Homo sapiens LRRC57 – Leucine-rich repeat-containing protein 57 [Q8N9N7] (entries 1 to 288 of 576)

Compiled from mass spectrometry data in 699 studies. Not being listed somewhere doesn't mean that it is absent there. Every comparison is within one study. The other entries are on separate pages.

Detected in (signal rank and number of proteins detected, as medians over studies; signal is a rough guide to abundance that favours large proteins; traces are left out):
• honeycomb cyst airway: #260 of 3500 (1 study)
• cerebellar cortex: #290 of 1500 (1 study)
• blood: #670 of 3400 (1 study)
• temporal cortex: #860 of 4800 (2 studies, 770 to 950)
• iPSC-derived midbrain progenitor cells: #1000 of 6700 (1 study)
• iPSC-derived neuronal cells: #1100 of 7600 (1 study)
• prefrontal cortex: #1200 of 8500 (1 study)
• infected red blood cells (Plasmodium falciparum with Homo sapiens): #590 of 1900 (1 study)
• bronchoalveolar lavage fluid: #1000 of 4600 (1 study)
• HT-29 cells: #1600 of 9100 (3 studies, 1600 to 4100)
• cerebral organoids: #1400 of 6100 (7 studies, 880 to 3700)
• Ishikawa cells: #1400 of 6800 (1 study)
• neural stem cells: #1600 of 8400 (2 studies, 1200 to 2000)
• LPS141 cells: #1400 of 6600 (1 study)
• iPSC-derived dopaminergic neurons: #1700 of 8800 (1 study)
• pheochromocytoma cells: #1100 of 3600 (1 study)
• temporal lobe: #1100 of 3800 (1 study)
• cultured breast cell line: #1500 of 6900 (1 study)
• iPSC-derived midbrain dopaminergic neurons: #1600 of 6800 (2 studies, 1100 to 2000)
• cerebral cortex: #1400 of 5500 (5 studies, 950 to 2100)
• semen: #820 of 1800 (1 study)
• skin tumor: #1600 of 6500 (1 study)
• premotor cortex: #1200 of 3700 (1 study)
• retinal pigment epithelium: #1800 of 7100 (1 study)
• dentate gyrus: #1500 of 4900 (1 study)
• iPSC-derived neural cells: #2000 of 8300 (1 study)
• blood outgrowth endothelial cells: #2000 of 8300 (1 study)
• Panc 10.05 cells: #1600 of 5500 (1 study)
• blood platelets: #1100 of 2600 (2 studies, 1000 to 1200)
• frontal cortex: #1300 of 3700 (5 studies, 820 to 1800)
• iPSC-derived microglia: #1800 of 6500 (3 studies, 1400 to 2000)
• sputum: #1100 of 2600 (1 study)
• hippocampus: #1400 of 4100 (4 studies, 1000 to 2500)
• KM12SM cells: #1900 of 6700 (1 study)
• induced neurons: #1800 of 5900 (5 studies, 260 to 2600)
• meningioma: #1100 of 2100 (1 study)
• placenta barrier model: #2000 of 7000 (1 study)
• blood neutrophils: #1500 of 3900 (8 studies, middle half 1200 to 1800)
• nasal mucosa: #1500 of 4000 (1 study)
• SK-BR-3 cells: #1800 of 5600 (1 study)
• JJN-3 cells: #2200 of 8400 (1 study)
• OCI-Ly1 cells: #2100 of 7900 (1 study)
• platelets: #1400 of 3500 (5 studies, 940 to 1800)
• HD-MB03 cells: #1600 of 4300 (2 studies, 1400 to 1800)
• kidney endothelial cells: #2200 of 8500 (1 study)
• liver endothelial cells: #2300 of 8400 (1 study)
• SNU-387 cells: #2000 of 6300 (2 studies, 1600 to 2300)
• LNCaP AI cells: #2000 of 6700 (1 study)
• iPSC-derived astrocytes: #2000 of 6800 (4 studies, 610 to 3700)
• D283 Med cells: #2400 of 9600 (1 study)
• bone marrow reticulocytes: #1000 of 1700 (1 study)
• HUVEC: #2300 of 8500 (3 studies, 2200 to 2800)
• perirhinal cortex: #1700 of 4900 (1 study)
• teratoma: #1500 of 3400 (1 study)
• lung endothelial cells: #2300 of 8500 (1 study)
• cardiac endothelial cells: #2300 of 8400 (1 study)
• brain endothelial cells: #2300 of 8500 (1 study)
• KM12C cells: #2100 of 6800 (1 study)
• brain organoids (Homo sapiens with Oropouche virus): #1800 of 5200 (1 study)
• Flp-In T-REx 293 cells: #2300 of 8300 (1 study)
• telencephalic organoids: #2000 of 5900 (1 study)
• Merkel cell carcinoma xenograft tumor (Homo sapiens with Mus musculus): #2700 of 11000 (1 study)
• middle temporal gyrus: #1500 of 3200 (1 study)
• parietal cortex: #1600 of 3700 (1 study)
• skin: #1900 of 5200 (3 studies, 1500 to 2500)
• thoracic aorta: #2200 of 6800 (1 study)
• entorhinal cortex: #1800 of 4800 (1 study)
• neutrophils: #1700 of 4100 (2 studies, 1600 to 1800)
• OE19 cells: #1500 of 3200 (1 study)
• SNU-C5 cells (Homo sapiens with Escherichia coli): #2500 of 9100 (1 study)
• brain: #1800 of 4900 (4 studies, 610 to 2500)
• endothelial colony forming cells: #2400 of 8300 (1 study)
• microglia: #2300 of 7200 (1 study)
• stratum corneum: #1600 of 3500 (1 study)
• RERF-LC-KJ cells: #1500 of 3300 (1 study)
• cholangiocytes: #2300 of 7500 (1 study)
• ABC-1 cells: #1600 of 3300 (1 study)
• peripheral blood mononuclear cells: #2100 of 6300 (3 studies, 2100 to 3100)
• MV4-11 cells: #2300 of 7400 (3 studies, 2100 to 2700)
• BE(2)-C cells: #2300 of 7400 (1 study)
• SEM cells: #2500 of 8100 (1 study)
• leukemic stem/progenitor cells: #2400 of 7800 (1 study)
• brainstem: #1800 of 4000 (1 study)
• HFF-1 cells: #2000 of 5400 (3 studies, 1800 to 3700)
• NCI-H929 cells: #2600 of 8500 (1 study)
• SNU-C5 cells: #2500 of 8000 (1 study)
• T47D cells: #2100 of 5700 (4 studies, 1800 to 3400)
• NALM-6 cells: #2500 of 8100 (1 study)
• aortic endothelial cells: #2200 of 6100 (2 studies)
• heart left ventricle: #2300 of 6800 (2 studies, 1800 to 2800)
• occipital cortex: #1700 of 3800 (1 study)
• midbrain organoids: #2200 of 6300 (1 study)
• stem cell-derived cardiomyocyte aggregates: #1800 of 4000 (1 study)
• embryonic stem cells: #2700 of 9000 (3 studies, 1900 to 4000)
• differentiated neural progenitor cells: #2200 of 5900 (1 study)
• dorsolateral prefrontal cortex: #1500 of 2800 (1 study)
• WM239A cells: #2400 of 7200 (1 study)
• skin organoid epidermis: #2400 of 7100 (1 study)
• articular chondrocytes: #2400 of 7200 (1 study)
• exocrine pancreas: #2200 of 5800 (2 studies, 1600 to 2800)
• hippocampal graft (Homo sapiens with Mus musculus): #2500 of 7600 (1 study)
• NB1 cells: #2600 of 8300 (2 studies, 2200 to 3100)
• iPSC-derived retinal pigment epithelium: #2500 of 7600 (1 study)
• nasal epithelium ALI culture: #1900 of 4300 (1 study)
• THP-1 cells: #2300 of 6100 (8 studies, middle half 2000 to 3100)
• sperm: #2100 of 5000 (5 studies, 910 to 2800)
• HaCaT cells: #2500 of 7100 (4 studies, 2300 to 3600)
• AC16 cells: #2400 of 6500 (2 studies, 2300 to 2400)
• colon mucosa: #2100 of 4900 (1 study)
• LS1034 cells: #2600 of 7900 (1 study)
• pluripotent stem cell-derived neurons: #1900 of 4100 (1 study)
• aortic smooth muscle cells: #2200 of 5300 (1 study)
• SW480 cells: #2600 of 7400 (6 studies, 1900 to 4100)
• HFE145 cells: #1500 of 2400 (1 study)
• MEL202 R625G-DEG cells: #2700 of 7900 (1 study)
• aortic valve: #1900 of 3800 (1 study)
• sensorimotor cortex: #1700 of 3200 (1 study)
• pancreatic islets: #2500 of 6900 (1 study)
• hCMEC/D3 cells: #2200 of 5500 (2 studies, 1800 to 2700)
• nasal epithelium ALI culture (Homo sapiens with Severe acute respiratory syndrome coronavirus 2): #2000 of 4300 (1 study)
• SK-MEL-2 cells: #2500 of 6600 (1 study)
• meninges: #1500 of 2400 (1 study)
• MDA-MB-231-LM2 cells: #2300 of 5600 (1 study)
• iPSC-derived neurons: #2500 of 6800 (6 studies, 1100 to 3300)
• Mast97 cells: #2900 of 8700 (1 study)
• white matter: #1700 of 3100 (2 studies, 1600 to 1800)
• iPSC-derived cardiomyocytes: #2500 of 6500 (3 studies, 2400 to 3800)
• mobilized peripheral blood CD34+ cells: #2800 of 8300 (1 study)
• COR-L24 cells: #2900 of 8500 (1 study)
• amnion: #1400 of 2100 (1 study)
• occipital artery: #2000 of 4200 (1 study)
• HPAC cells: #2400 of 6100 (1 study)
• dermal microvascular endothelial cells: #2600 of 6700 (2 studies, 1900 to 3200)
• HFFF-TERT fibroblasts (Homo sapiens with Human betaherpesvirus 5): #2800 of 7800 (1 study)
• neural progenitor cells: #2700 of 7300 (3 studies, 2600 to 2900)
• lentoid bodies: #2900 of 8700 (1 study)
• AC16 cells (Homo sapiens with Severe acute respiratory syndrome coronavirus 2): #2100 of 4400 (1 study)
• temporal artery: #2100 of 4200 (1 study)
• mammary xenograft tumor (Homo sapiens with Mus musculus): #2900 of 8100 (1 study)
• colorectal adenoma: #2500 of 6300 (2 studies, 2000 to 3000)
• coronary artery endothelial cells: #2200 of 4800 (2 studies, 1500 to 2900)
• H1299 cells: #2800 of 7500 (2 studies, 2200 to 3400)
• skeletal muscle: #2100 of 4400 (2 studies, 2000 to 2200)
• high-grade glioma: #2200 of 4600 (1 study)
• NCI-H660 cells: #3100 of 9500 (1 study)
• medulla oblongata: #1700 of 2900 (1 study)
• HLE-B3 cells: #2200 of 4600 (1 study)
• WaGa cells (Homo sapiens with Merkel cell polyomavirus): #2100 of 4200 (1 study)
• anterior lens capsule: #2400 of 5500 (1 study)
• trigeminal ganglion: #1600 of 2300 (1 study)
• cerebellum: #2000 of 3800 (3 studies, 1900 to 2400)
• KM12 cells: #2400 of 5500 (2 studies, 1800 to 3100)
• choroid plexus organoids: #2600 of 6300 (1 study)
• pancreatic neuroendocrine neoplasm: #2700 of 7000 (1 study)
• MDA-MB-468 cells: #2600 of 6200 (4 studies, 1900 to 5300)
• vertebra: #2500 of 5700 (1 study)
• lymphoma cell lines: #3100 of 9100 (1 study)
• myocardium: #2500 of 6000 (1 study)
• medulloblastoma tumor: #3000 of 8300 (1 study)
• RC-K8 cells: #2900 of 7800 (1 study)
• soleus muscle: #2500 of 5800 (1 study)
• adrenal gland: #2600 of 6300 (3 studies, 2000 to 4300)
• adipose tissue mast cells: #1800 of 3000 (1 study)
• left ventricle: #2500 of 5600 (4 studies, 2300 to 3000)
• SK-N-BE(2) cells: #2700 of 6800 (2 studies, 1800 to 3600)
• olfactory bulb: #1700 of 2700 (1 study)
• CA1 region of hippocampus: #2400 of 5300 (1 study)
• pancreatic ductal adenocarcinoma xenograft (Homo sapiens with Mus musculus): #1800 of 2800 (1 study)
• KCNR cells: #3100 of 8700 (1 study)
• epidermis of skin equivalent: #2000 of 3700 (1 study)
• KM12L4a cells: #2500 of 5600 (1 study)
• U2OS cells: #2800 of 7200 (6 studies, 1900 to 4100)
• bone marrow stromal stem cells: #2000 of 3700 (1 study)
• HepG2 cells: #2900 of 7700 (13 studies, middle half 2500 to 3600)
• iPSC-derived cortical neurons: #2500 of 5500 (2 studies, 2100 to 2900)
• DLD-1 cells: #3000 of 7800 (4 studies, 2900 to 5100)
• K562 cells: #2800 of 6900 (16 studies, middle half 2600 to 3300)
• substantia nigra: #2400 of 5000 (2 studies, 1700 to 3000)
• HaCaT cells (Homo sapiens with Human alphaherpesvirus 1): #2600 of 5800 (1 study)
• dermal fibroblasts: #2600 of 5700 (6 studies, 840 to 4000)
• iPSC-derived macrophages: #2300 of 4500 (4 studies, 1600 to 4800)
• TT cells: #3000 of 8100 (1 study)
• double-positive cells: #2600 of 5800 (1 study)
• H441 cells: #3000 of 7700 (2 studies, 2900 to 3100)
• OKF6/TERT1 cells: #2200 of 4100 (1 study)
• lung: #2900 of 7300 (2 studies, 2200 to 3600)
• skin fibroblasts: #2400 of 5000 (4 studies, 2000 to 3100)
• mesangial cells: #2800 of 6800 (1 study)
• cancer-associated fibroblasts: #2800 of 6700 (2 studies)
• SH-SY5Y cells: #3000 of 7500 (11 studies, middle half 2400 to 3500)
• BT-474 cells: #2700 of 6100 (3 studies, 2600 to 4100)
• skin mast cells: #1900 of 2900 (1 study)
• breast: #2800 of 6600 (2 studies, 2200 to 3400)
• glioblastoma cells: #2900 of 6800 (4 studies, 1500 to 3500)
• colorectal tumor: #2700 of 6100 (3 studies, 2700 to 2800)
• OECM-1 cells: #2800 of 6700 (1 study)
• SK-MEL-28 cells: #3600 of 11000 (1 study)
• MCF10A cells: #3000 of 7200 (5 studies, 2500 to 4800)
• MAST109 cells: #3300 of 8700 (1 study)
• HEK293T cells: #2900 of 7000 (22 studies, middle half 2300 to 3100)
• kidney organoids: #2200 of 3800 (2 studies, 2000 to 2400)
• NCI-H1568 cells: #3000 of 7200 (1 study)
• osteosarcoma cells: #3000 of 7100 (1 study)
• cartilage chondrocytes: #2000 of 3100 (1 study)
• cancer cell lines: #2900 of 6900 (2 studies, 2900 to 3000)
• Caco-2 cells (Homo sapiens with Severe acute respiratory syndrome coronavirus 2): #2500 of 5100 (4 studies, 2200 to 3900)
• HCC1937 cells: #2300 of 4100 (1 study)
• cortical organoids: #2500 of 4900 (4 studies, 1400 to 2700)
• A431 cells: #2800 of 6200 (2 studies, 2100 to 3500)
• synovial fibroblasts: #2800 of 6000 (1 study)
• THP-1 macrophages: #2700 of 5500 (6 studies, 2100 to 4400)
• brown adipocytes: #2000 of 3100 (1 study)
• HFFF-TERT fibroblasts (Homo sapiens with human cytomegalovirus): #2700 of 5800 (1 study)
• head and neck squamous cell carcinoma tumor: #3400 of 9200 (1 study)
• medulloblastoma: #3100 of 7700 (2 studies, 3000 to 3300)
• NCI-H292 cells: #2800 of 6000 (1 study)
• MEG-01 cells: #3100 of 7300 (2 studies, 2500 to 3600)
• carotid atherosclerotic plaque: #2400 of 4400 (1 study)
• coronary artery smooth muscle cells: #2300 of 4000 (1 study)
• proximal tubular epithelial cells: #2900 of 6400 (1 study)
• trophectoderm-like cells: #3300 of 8600 (1 study)
• IGROV1 cells: #2600 of 5200 (1 study)
• skull: #2600 of 5100 (1 study)
• HCT-15 cells: #2800 of 5900 (2 studies, 2600 to 3000)
• MCF7 and T47D cells: #3100 of 7400 (1 study)
• A2780 cells: #3100 of 7300 (3 studies, 3100 to 3600)
• luminal progenitor cells: #2800 of 5800 (1 study)
• NCI-H2030 cells: #2700 of 5600 (2 studies, 2200 to 3200)
• HAP1 cells: #3100 of 7100 (9 studies, middle half 2900 to 4300)
• LS180 cells: #3800 of 11000 (1 study)
• 1321N1 cells: #3800 of 11000 (1 study)
• HPAF-II cells: #2200 of 3400 (2 studies, 1300 to 3000)
• Ramos cells: #3000 of 6700 (2 studies, 2600 to 3400)
• OCI-AML3 cells: #2400 of 4300 (1 study)
• SaOS-2 cells: #2700 of 5400 (2 studies, 2500 to 3000)
• liver: #2800 of 5800 (8 studies, middle half 2700 to 3000)
• colon: #2500 of 4600 (2 studies, 2300 to 2800)
• BT-20 cells: #2900 of 6000 (2 studies, 2300 to 3500)
• SUM159PT cells: #2800 of 5600 (5 studies, 2300 to 3900)
• Caco-2 cells: #2600 of 4900 (4 studies, 1900 to 3900)
• neurons: #2800 of 5800 (1 study)
• HEK293 cells: #3200 of 7200 (24 studies, middle half 2600 to 4100)
• skeletal muscle myotubes: #2200 of 3300 (1 study)
• HCT116 cells: #3100 of 6700 (16 studies, middle half 2600 to 3600)
• HMC3 cells: #3400 of 8100 (2 studies, 3200 to 3600)
• motor cortex: #2100 of 3000 (1 study)
• peripheral blood leukocytes: #2400 of 4100 (1 study)
• SK-MEL-147 cells: #3400 of 8000 (1 study)
• HFFF-TERT fibroblasts: #3100 of 6900 (2 studies, 2500 to 3800)
• HFFF-TERT fibroblasts (Homo sapiens with Vaccinia virus): #3200 of 6900 (2 studies, 2600 to 3800)
• SU.86.86 cells: #3400 of 7900 (1 study)
• MFM223 and MDA-MB-231 cells: #3200 of 6900 (1 study)
• HMy2.C1R cells: #3400 of 7700 (1 study)
• MKL-1 cells (Homo sapiens with Merkel cell polyomavirus): #2400 of 3900 (1 study)
• hTERT RPE-1 cells: #3400 of 7800 (2 studies, 2400 to 4300)
• granulosa cells: #2900 of 5700 (1 study)
• kidney tubular epithelial cells: #3700 of 9200 (1 study)
• HEL cells: #2900 of 5500 (1 study)
• urothelial cells (Homo sapiens with BK polyomavirus): #3300 of 7500 (1 study)
• Huh7 cells: #3400 of 7500 (8 studies, middle half 3000 to 4400)
• MD55A3 cells: #3400 of 7700 (1 study)
• glioma stem cells: #3300 of 7000 (3 studies, 2400 to 4500)
• bone marrow mesenchymal stromal cells: #3000 of 5800 (1 study)
• Panc-1 cells: #3200 of 6600 (5 studies, 2500 to 3800)
• brain microvascular endothelial cells: #2800 of 5100 (4 studies, 2500 to 3300)
• cardiac organoids: #3200 of 6600 (1 study)
• DKFZ-BT66 cells: #3000 of 5700 (1 study)
• CD34+ hematopoietic stem/progenitor cells: #3300 of 7000 (1 study)
• imBMEP-A cells: #2300 of 3500 (1 study)
• CaOV3 cells: #2800 of 5000 (1 study)
• liver metastasis: #3300 of 7000 (1 study)
• BT-549 cells: #3400 of 7200 (2 studies, 3200 to 3500)
• monocyte-derived mature dendritic cells (Homo sapiens with Human alphaherpesvirus 1): #2500 of 3900 (1 study)
• right atrium: #2900 of 5200 (2 studies, 2800 to 3000)
• 22Rv1 cells: #3300 of 7000 (2 studies, 3000 to 3700)
• SiHa cells (Homo sapiens with Human papillomavirus type 16): #2500 of 3900 (1 study)
• left atrium: #2900 of 5300 (1 study)
• ARPE-19 cells: #3300 of 6600 (2 studies, 2900 to 3600)
• MOLT-4 cells: #3000 of 5600 (2 studies, 2700 to 3400)
• 1BR3-hTERT cells: #3500 of 7400 (1 study)
• myotubes: #2800 of 4800 (1 study)
• urothelial cells: #3500 of 7500 (1 study)
• Ewing sarcoma cells: #3500 of 7300 (1 study)
• SK-OV-3 cells: #2800 of 4900 (2 studies, 2600 to 3100)
• A375 cells: #3200 of 6200 (9 studies, middle half 2800 to 3800)
• keratinocytes: #2800 of 4600 (2 studies, 2700 to 2800)
• SW1463 cells: #3800 of 8600 (1 study)
• AGS cells: #3000 of 5300 (3 studies, 2900 to 4100)